SPAC10F6.08c HMG box-containing protein C10F6.08c in Schizosaccharomyces pombe

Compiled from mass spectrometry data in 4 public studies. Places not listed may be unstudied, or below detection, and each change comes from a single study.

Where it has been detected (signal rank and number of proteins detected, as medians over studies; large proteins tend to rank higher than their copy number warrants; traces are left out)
cultured cells — no. 2300 of 3600 (1 study)

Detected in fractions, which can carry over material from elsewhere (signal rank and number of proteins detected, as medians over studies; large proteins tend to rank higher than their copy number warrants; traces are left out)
cultured cells, culture medium — no. 280 of 2800 (1 study)

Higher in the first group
Schizosaccharomyces pombe whole-cell lysates; phosphate-free medium for 24 h vs before starvation: 1.3x

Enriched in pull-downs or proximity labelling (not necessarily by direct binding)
anti-GFP pull-downs from fission yeast cells; Hap2-GFP pull-down vs untagged control: quantified only in Hap2-GFP bait (n=3)
anti-HA pull-downs from fission yeast cells; Ino80-3HA pull-down vs untagged control: quantified only in Ino80-HA bait (n=3)